== Drosophila melanogaster HDC03337 (BP1077) ==

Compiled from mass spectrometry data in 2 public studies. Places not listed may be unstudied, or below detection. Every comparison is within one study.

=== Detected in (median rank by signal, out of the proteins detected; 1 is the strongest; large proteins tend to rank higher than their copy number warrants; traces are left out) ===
- male accessory gland  #140 of 1500 (1 study)
- female reproductive tract  #190 of 1700 (1 study)

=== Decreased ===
- reproductive tract of adult mated female Drosophila melanogaster with ovaries removed | mating with iab-6cocu males vs mating with wild-type males | 2.1× (n=5)
- dissected guts of adult male Drosophila melanogaster | P. entomophila infection (6 h) vs uninfected | 8.9× (n=5)
- dissected guts of adult male Drosophila melanogaster | P. entomophila infection (16 h) vs uninfected | 5.6× (n=5)